== Drosophila melanogaster Acp76A (Accessory gland protein Acp76A) ==

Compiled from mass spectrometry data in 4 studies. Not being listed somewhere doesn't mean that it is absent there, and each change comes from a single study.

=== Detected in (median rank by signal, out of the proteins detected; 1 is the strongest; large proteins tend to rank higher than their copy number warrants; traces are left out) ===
male accessory gland: rank 40 of 1500 (1 study)
whole body: rank 360 of 4300 (2 studies, 230 to 490)
testis: rank 1900 of 5700 (1 study)
female reproductive tract: rank 1200 of 1700 (1 study)